Chlorocebus sabaeus IVNS1ABP – Influenza virus NS1A binding protein [A0A0D9RKE3]

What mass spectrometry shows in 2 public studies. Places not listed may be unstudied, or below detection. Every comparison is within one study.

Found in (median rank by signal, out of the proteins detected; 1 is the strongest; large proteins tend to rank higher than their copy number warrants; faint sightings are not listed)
- Vero E6 cells	rank 2700 of 6100 (1 study)
- Vero E6 cells (Chlorocebus sabaeus with Severe acute respiratory syndrome coronavirus 2)	rank 3100 of 6100 (1 study)
- COS-7 cells	rank 4600 of 7900 (1 study)